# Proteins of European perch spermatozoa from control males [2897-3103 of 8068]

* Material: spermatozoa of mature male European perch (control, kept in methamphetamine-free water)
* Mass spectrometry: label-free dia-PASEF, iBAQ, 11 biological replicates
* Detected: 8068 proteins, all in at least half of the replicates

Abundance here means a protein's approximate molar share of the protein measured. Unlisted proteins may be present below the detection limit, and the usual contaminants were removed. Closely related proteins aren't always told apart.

* Cyclin-like domain-containing protein (PFLUV_G00271200) — 7.5 ppm
* ZP domain-containing protein (EPR50_G00122660) — 7.5 ppm
* RRM domain-containing protein (EPR50_G00078750) — 7.5 ppm
* Lens epithelium-derived growth factor integrase-binding domain-containing protein (EPR50_G00193510) — 7.5 ppm
* Uncharacterized protein (EPR50_G00199680) — 7.5 ppm
* AXH domain-containing protein (EPR50_G00004660) — 7.5 ppm
* Peroxisomal targeting signal 1 receptor (PFLUV_G00128330) — 7.5 ppm
* Uncharacterized protein (PFLUV_G00171830) — 7.4 ppm
* small monomeric GTPase (PFLUV_G00242410) — 7.4 ppm
* SLAIN motif-containing protein-like (EPR50_G00109330) — 7.4 ppm
* C2HC/C3H-type domain-containing protein (EPR50_G00223100) — 7.4 ppm
* Bromodomain-containing protein 4 (EPR50_G00158930) — 7.4 ppm
* Btz domain-containing protein (PFLUV_G00056890) — 7.4 ppm
* NACHT-associated domain-containing protein (PFLUV_G00016280) — 7.4 ppm
* C3H1-type domain-containing protein (EPR50_G00030390) — 7.4 ppm
* Uncharacterized protein (PFLUV_G00175600) — 7.4 ppm
* Neurabin-1-like (PFLUV_G00145010) — 7.4 ppm
* Membrane-associated progesterone receptor component 1 (PFLUV_G00187920) — 7.4 ppm
* Matrin-type domain-containing protein (PFLUV_G00006550) — 7.4 ppm
* Protein TALPID3 (PFLUV_G00238050) — 7.4 ppm
* Neprilysin (PFLUV_G00023430) — 7.4 ppm
* Collagen IV NC1 domain-containing protein (PFLUV_G00168710) — 7.4 ppm
* Suppressor of cytokine signaling 7 (PFLUV_G00002680) — 7.4 ppm
* Uncharacterized protein (PFLUV_G00125740) — 7.4 ppm
* Nocturnin (EPR50_G00020330) — 7.4 ppm
* Interferon-induced GTP-binding protein Mx (EPR50_G00158700) — 7.4 ppm
* Protein c-Fos (PFLUV_G00213010) — 7.4 ppm
* Rho GTPase-activating protein 24 (PFLUV_G00202960) — 7.4 ppm
* 2-(3-amino-3-carboxypropyl)histidine synthase subunit 2 (PFLUV_G00253850) — 7.4 ppm
* Calponin-homology (CH) domain-containing protein (EPR50_G00207380) — 7.4 ppm
* FAM83 N-terminal domain-containing protein (PFLUV_G00174600) — 7.4 ppm
* Pre-B-cell leukemia homeobox interacting protein 1a (PFLUV_G00157180) — 7.4 ppm
* Rab-GAP TBC domain-containing protein (EPR50_G00107600) — 7.3 ppm
* Ig-like domain-containing protein (EPR50_G00238470) — 7.3 ppm
* non-specific serine/threonine protein kinase (PFLUV_G00167860) — 7.3 ppm
* Myosin motor domain-containing protein (EPR50_G00154040) — 7.3 ppm
* VWFC domain-containing protein (PFLUV_G00075190) — 7.3 ppm
* Mitochondrial elongation factor 1 (PFLUV_G00004620) — 7.3 ppm
* ATP-sensitive inward rectifier potassium channel 11 (PFLUV_G00093130) — 7.3 ppm
* Neuromedin-K receptor (EPR50_G00017570) — 7.3 ppm
* Retrotransposon gag domain-containing protein (PFLUV_G00052310) — 7.3 ppm
* RRM domain-containing protein (EPR50_G00225300) — 7.3 ppm
* Speedy/RINGO cell cycle regulator family member A (PFLUV_G00236470) — 7.3 ppm
* Sorbin and SH3 domain-containing protein 1 (PFLUV_G00225970) — 7.3 ppm
* Prion protein b (PFLUV_G00201300) — 7.3 ppm
* Uncharacterized protein (PFLUV_G00278380) — 7.3 ppm
* Tubulin polymerization-promoting protein (EPR50_G00065490) — 7.3 ppm
* Lengsin (EPR50_G00011350) — 7.3 ppm
* PRP40 pre-mRNA processing factor 40 homolog A (EPR50_G00118870) — 7.3 ppm
* protein kinase C (EPR50_G00157230) — 7.3 ppm
* Coiled-coil domain-containing protein 134 (PFLUV_G00173340) — 7.3 ppm
* Family with sequence similarity 222 member Ba (PFLUV_G00194870) — 7.3 ppm
* DUF4757 domain-containing protein (EPR50_G00115960) — 7.3 ppm
* C2H2-type domain-containing protein (PFLUV_G00128810) — 7.3 ppm
* PWWP domain-containing protein (PFLUV_G00226450) — 7.3 ppm
* Retinoblastoma-like protein 2 (EPR50_G00093130) — 7.3 ppm
* DFDF domain-containing protein (PFLUV_G00040140) — 7.3 ppm
* PAS domain-containing protein (EPR50_G00134360) — 7.3 ppm
* Threonine synthase N-terminal domain-containing protein (PFLUV_G00258080) — 7.3 ppm
* Glycosyl hydrolases family 22 (GH22) domain-containing protein (PFLUV_G00002380) — 7.3 ppm
* Uncharacterized protein (PFLUV_G00178200) — 7.3 ppm
* G-protein coupled receptors family 3 profile domain-containing protein (EPR50_G00058650) — 7.3 ppm
* Uncharacterized protein (PFLUV_G00139430) — 7.3 ppm
* C2H2-type domain-containing protein (PFLUV_G00091320) — 7.3 ppm
* C2H2-type domain-containing protein (EPR50_G00166630) — 7.3 ppm
* alpha-1,6-mannosyl-glycoprotein 6-beta-N-acetylglucosaminyltransferase (EPR50_G00155630) — 7.3 ppm
* Exostosin GT47 domain-containing protein (PFLUV_G00081860) — 7.3 ppm
* P-type Cu(+) transporter (EPR50_G00236190) — 7.3 ppm
* Lumican (PFLUV_G00263840) — 7.3 ppm
* Homeobox domain-containing protein (EPR50_G00065760) — 7.3 ppm
* Coiled-coil domain-containing protein 105 (PFLUV_G00088850) — 7.3 ppm
* exodeoxyribonuclease III (PFLUV_G00095590) — 7.2 ppm
* Glial fibrillary acidic protein (PFLUV_G00180280) — 7.2 ppm
* hypoxia-inducible factor-proline dioxygenase (PFLUV_G00022540) — 7.2 ppm
* Ras association (RalGDS/AF-6) and pleckstrin homology domains 1b (PFLUV_G00272500) — 7.2 ppm
* acetyl-CoA carboxylase (PFLUV_G00194170) — 7.2 ppm
* G-protein coupled receptors family 1 profile domain-containing protein (PFLUV_G00224470) — 7.2 ppm
* NAD-dependent protein deacetylase (PFLUV_G00019080) — 7.2 ppm
* RRM domain-containing protein (PFLUV_G00126950) — 7.2 ppm
* PH domain-containing protein (EPR50_G00213760) — 7.2 ppm
* Rho GTPase-activating protein 29 (PFLUV_G00133620) — 7.2 ppm
* RELT-like protein 2 (EPR50_G00110200) — 7.2 ppm
* Gamma-aminobutyric acid receptor subunit alpha-4 (PFLUV_G00117310) — 7.2 ppm
* VHS domain-containing protein (EPR50_G00012610) — 7.2 ppm
* SH3 domain-containing protein (PFLUV_G00235850) — 7.2 ppm
* BED-type domain-containing protein (PFLUV_G00032850) — 7.2 ppm
* GPN-loop GTPase (EPR50_G00009520) — 7.2 ppm
* Dystonin (EPR50_G00177540) — 7.2 ppm
* non-specific serine/threonine protein kinase (PFLUV_G00228390) — 7.2 ppm
* DFDF domain-containing protein (PFLUV_G00056340) — 7.2 ppm
* Gap junction protein (EPR50_G00136070) — 7.2 ppm
* C1q domain-containing protein (PFLUV_G00023150) — 7.2 ppm
* U3 small nucleolar RNA-associated protein 6 homolog (PFLUV_G00007920) — 7.2 ppm
* Transient receptor potential cation channel subfamily M member 6 (PFLUV_G00077040) — 7.2 ppm
* Synapsin-1 (PFLUV_G00065090) — 7.1 ppm
* non-specific serine/threonine protein kinase (EPR50_G00010210) — 7.1 ppm
* Janus kinase and microtubule-interacting protein C-terminal domain-containing protein (PFLUV_G00189460) — 7.1 ppm
* SSD domain-containing protein (EPR50_G00226750) — 7.1 ppm
* TGS domain-containing protein (PFLUV_G00272370) — 7.1 ppm
* Dedicator of cytokinesis protein 7 (EPR50_G00101590) — 7.1 ppm
* 39S ribosomal protein L20, mitochondrial (PFLUV_G00044390) — 7.1 ppm
* HMG box domain-containing protein (EPR50_G00133050) — 7.1 ppm
* RING-type E3 ubiquitin transferase (PFLUV_G00121500) — 7.1 ppm
* Uncharacterized protein (EPR50_G00125250) — 7.1 ppm
* Myosin motor domain-containing protein (EPR50_G00063910) — 7.1 ppm
* non-specific protein-tyrosine kinase (EPR50_G00197340) — 7.1 ppm
* Chromo domain-containing protein (EPR50_G00161990) — 7.1 ppm
* Aryl-hydrocarbon-interacting protein-like 1 (PFLUV_G00021690) — 7.1 ppm
* SAP domain-containing protein (PFLUV_G00246830) — 7.1 ppm
* Phosphatidic acid phosphatase type 2/haloperoxidase domain-containing protein (EPR50_G00057200) — 7.1 ppm
* Coiled-coil domain-containing protein 51 (PFLUV_G00038690) — 7.1 ppm
* CYRIA/CYRIB Rac1 binding domain-containing protein (PFLUV_G00115730) — 7.1 ppm
* IF rod domain-containing protein (EPR50_G00208710) — 7.1 ppm
* non-specific serine/threonine protein kinase (PFLUV_G00137230) — 7.1 ppm
* Uncharacterized protein (PFLUV_G00247230) — 7.1 ppm
* Family with sequence similarity 181 member B (EPR50_G00023250) — 7.1 ppm
* BED-type domain-containing protein (PFLUV_G00184640) — 7.1 ppm
* Prion protein, related sequence 3 (PFLUV_G00072740) — 7.1 ppm
* C2H2-type domain-containing protein (PFLUV_G00004770) — 7.1 ppm
* Rhodanese domain-containing protein (EPR50_G00000170) — 7.1 ppm
* Tankyrase 1-binding protein C-terminal domain-containing protein (PFLUV_G00068250) — 7.1 ppm
* Zinc finger RNA-binding protein (PFLUV_G00065870) — 7 ppm
* CARD domain-containing protein (PFLUV_G00041510) — 7 ppm
* Neuromodulin (PFLUV_G00019480) — 7 ppm
* Uncharacterized protein (PFLUV_G00149390) — 7 ppm
* Sulfhydryl oxidase (EPR50_G00048670) — 7 ppm
* Uncharacterized protein (EPR50_G00104360) — 7 ppm
* Homeobox domain-containing protein (EPR50_G00188260) — 7 ppm
* Uncharacterized protein (EPR50_G00030150) — 7 ppm
* C2H2-type domain-containing protein (PFLUV_G00022920) — 7 ppm
* CKK domain-containing protein (PFLUV_G00109190) — 7 ppm
* GTP-binding protein 10 (PFLUV_G00084900) — 7 ppm
* Microtubule-associated protein 1S (PFLUV_G00231440) — 7 ppm
* GPALPP motifs-containing protein 1 (PFLUV_G00030690) — 7 ppm
* G-protein coupled receptors family 3 profile domain-containing protein (PFLUV_G00155030) — 7 ppm
* RNA helicase (PFLUV_G00220780) — 7 ppm
* Myosin tail domain-containing protein (PFLUV_G00157130) — 7 ppm
* RHD domain-containing protein (PFLUV_G00163290) — 7 ppm
* 5-3 exoribonuclease 1 (EPR50_G00130580) — 7 ppm
* AAA+ ATPase domain-containing protein (PFLUV_G00044380) — 7 ppm
* Disintegrin domain-containing protein (EPR50_G00110090) — 7 ppm
* Tyrosine 3-monooxygenase-like ACT domain-containing protein (PFLUV_G00262790) — 7 ppm
* CG-1 domain-containing protein (PFLUV_G00055470) — 7 ppm
* Malonyl-CoA:ACP transacylase (MAT) domain-containing protein (PFLUV_G00263590) — 7 ppm
* beta-N-acetylhexosaminidase (PFLUV_G00247420) — 7 ppm
* G protein-coupled receptor kinase (EPR50_G00057100) — 7 ppm
* MAP7 domain-containing protein 1-like (PFLUV_G00158280) — 7 ppm
* RNA-binding protein Luc7-like 1 (EPR50_G00215520) — 7 ppm
* XPG-I domain-containing protein (PFLUV_G00213920) — 7 ppm
* m7GpppX diphosphatase (PFLUV_G00117420) — 7 ppm
* Calponin (PFLUV_G00171950) — 7 ppm
* LMBR1 domain-containing protein 2 (EPR50_G00051250) — 7 ppm
* START domain-containing protein (PFLUV_G00201090) — 7 ppm
* Replication protein A subunit (PFLUV_G00190940) — 7 ppm
* Ceramide transfer protein (PFLUV_G00069500) — 7 ppm
* Ras-associating domain-containing protein (PFLUV_G00036990) — 7 ppm
* NF-kappa-B essential modulator NEMO CC2-LZ domain-containing protein (EPR50_G00226200) — 7 ppm
* BLOC-1-related complex subunit 6 C-terminal helix domain-containing protein (PFLUV_G00061160) — 7 ppm
* Phosphodiesterase (EPR50_G00224280) — 7 ppm
* ATP-sensitive inward rectifier potassium channel 8 (EPR50_G00229640) — 7 ppm
* Transmembrane protein 65 (EPR50_G00067240) — 6.9 ppm
* Endonuclease (PFLUV_G00077870) — 6.9 ppm
* DDHD domain-containing protein (PFLUV_G00225900) — 6.9 ppm
* Uncharacterized protein (EPR50_G00076740) — 6.9 ppm
* Aprataxin and PNK-like factor PBZ domain-containing protein (PFLUV_G00001310) — 6.9 ppm
* Uncharacterized protein (EPR50_G00113190) — 6.9 ppm
* phosphatidylinositol-3,4-bisphosphate 4-phosphatase (PFLUV_G00269850) — 6.9 ppm
* RING-type domain-containing protein (EPR50_G00044030) — 6.9 ppm
* G-protein coupled receptors family 1 profile domain-containing protein (EPR50_G00116790) — 6.9 ppm
* Uncharacterized protein (PFLUV_G00224670) — 6.9 ppm
* SH3 and PX domain-containing protein 2A (EPR50_G00179520) — 6.9 ppm
* Protein kinase domain-containing protein (PFLUV_G00218080) — 6.9 ppm
* Serine/arginine repetitive matrix protein C-terminal domain-containing protein (EPR50_G00054260) — 6.9 ppm
* Acyl-CoA-binding domain-containing protein 5 (PFLUV_G00248650) — 6.9 ppm
* Multidrug resistance-associated protein 1 (EPR50_G00163210) — 6.9 ppm
* FHA domain-containing protein (PFLUV_G00087760) — 6.9 ppm
* RBR-type E3 ubiquitin transferase (PFLUV_G00155790) — 6.9 ppm
* E3 ubiquitin-protein ligase CHIP (PFLUV_G00172250) — 6.9 ppm
* Testis-expressed protein 26 (EPR50_G00022680) — 6.9 ppm
* Long-chain-fatty-acid--CoA ligase (PFLUV_G00076330) — 6.9 ppm
* DUF4685 domain-containing protein (EPR50_G00244970) — 6.9 ppm
* Glucagon / GIP / secretin / VIP family domain-containing protein (PFLUV_G00270490) — 6.9 ppm
* WH2 domain-containing protein (EPR50_G00181430) — 6.9 ppm
* GDP-L-fucose synthase (PFLUV_G00175320) — 6.9 ppm
* ELKS/RAB6-interacting/CAST family member 2 (PFLUV_G00044850) — 6.9 ppm
* Myosin-9 (PFLUV_G00172610) — 6.9 ppm
* non-specific serine/threonine protein kinase (PFLUV_G00190900) — 6.9 ppm
* Zinc finger and BTB domain-containing protein 7A (PFLUV_G00112000) — 6.9 ppm
* Arrestin C-terminal-like domain-containing protein (EPR50_G00196350) — 6.9 ppm
* Ig-like domain-containing protein (EPR50_G00195960) — 6.9 ppm
* PDZ domain-containing protein (EPR50_G00212320) — 6.8 ppm
* Steroid 21-hydroxylase (EPR50_G00193420) — 6.8 ppm
* I/LWEQ domain-containing protein (EPR50_G00172110) — 6.8 ppm
* Protein odr-4 homolog (EPR50_G00131000) — 6.8 ppm
* RING-type domain-containing protein (PFLUV_G00160280) — 6.8 ppm
* Thymocyte nuclear protein 1 (PFLUV_G00024010) — 6.8 ppm
* XK-related protein (EPR50_G00131450) — 6.8 ppm
* SEC7 domain-containing protein (EPR50_G00089440) — 6.8 ppm
* Metalloendopeptidase (PFLUV_G00027900) — 6.8 ppm
* PH domain-containing protein (EPR50_G00144170) — 6.8 ppm
* SRP54-type proteins GTP-binding domain-containing protein (PFLUV_G00020020) — 6.8 ppm
* RING-type domain-containing protein (EPR50_G00055550) — 6.8 ppm
* Telomerase RNA component interacting RNase (PFLUV_G00172660) — 6.8 ppm
* Ras-GAP domain-containing protein (PFLUV_G00012770) — 6.8 ppm
* Rho-GAP domain-containing protein (PFLUV_G00010730) — 6.8 ppm
* Dystonin (PFLUV_G00224200) — 6.8 ppm
* Homeobox domain-containing protein (EPR50_G00191860) — 6.8 ppm